# Transmembrane protein 63B (Tmem63b) in Rattus norvegicus [D4A105]

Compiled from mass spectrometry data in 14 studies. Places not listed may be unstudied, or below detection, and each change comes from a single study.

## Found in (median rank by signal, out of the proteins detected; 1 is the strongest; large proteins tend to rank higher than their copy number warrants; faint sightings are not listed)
- frontal cortex — #2700 of 6700 (1 study)
- hippocampus — #3100 of 8000 (3 studies, 2200 to 3500)
- heart — #2900 of 6700 (1 study)
- INS-1E cells — #3800 of 10000 (1 study)
- cortical neurons — #2600 of 4700 (1 study)
- spinal cord — #3400 of 6700 (2 studies, 2500 to 4300)
- INS-1 cells — #3300 of 5000 (1 study)
- left ventricle — #3500 of 5400 (1 study)
- cultured neuronal cells — #4400 of 6300 (1 study)

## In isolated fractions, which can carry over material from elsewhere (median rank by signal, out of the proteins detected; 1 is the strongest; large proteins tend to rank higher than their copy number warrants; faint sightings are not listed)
- INS-1E cells, nucleus — #2000 of 9300 (1 study)
- INS-1E cells, membranes — #2500 of 9300 (1 study)

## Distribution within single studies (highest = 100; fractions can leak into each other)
- fractions of INS-1E cells: nucleus 100, membranes 57, whole 32, cytoplasm 4

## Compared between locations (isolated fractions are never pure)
- Rattus norvegicus brain; synaptic vesicle fraction vs synaptosome fraction: 3.5x higher (n=3)
- Rattus norvegicus INS-1E cells; cytoplasm vs total lysate: 10x lower (n=3)
- Rattus norvegicus INS-1E cells; nucleus vs total lysate: 2.8x higher (n=3)

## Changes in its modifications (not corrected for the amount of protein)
- S111 phosphorylation (D4A105): differentiated rat L6 myotubes; DNP vs untreated: 2.2x higher (n=4)
- S111 phosphorylation (D4A105): differentiated rat L6 myotubes; aripiprazole vs untreated: 2.1x higher (n=4)
- S111 phosphorylation (D4A105): differentiated rat L6 myotubes; thapsigargin vs untreated: 1.6x higher (n=4)
- S111 phosphorylation (D4A105): differentiated rat L6 myotubes; hyperosmotic stress vs untreated: 9x higher (n=3)
- S113 phosphorylation (D4A105): differentiated rat L6 myotubes; aripiprazole vs untreated: 1.8x lower (n=4)
- S114 phosphorylation (D4A105): differentiated rat L6 myotubes; DNP vs untreated: 2.6x higher (n=4)
- S114 phosphorylation (D4A105): differentiated rat L6 myotubes; aripiprazole vs untreated: 2.1x higher (n=4)
- S114 phosphorylation (D4A105): differentiated rat L6 myotubes; TPA vs untreated: 2.6x higher (n=3)
- S114 phosphorylation (D4A105): differentiated rat L6 myotubes; hyperosmotic stress vs untreated: 5.6x higher (n=3)
- S115 phosphorylation (D4A105): differentiated rat L6 myotubes; hyperosmotic stress vs untreated: 3.4x higher (n=3)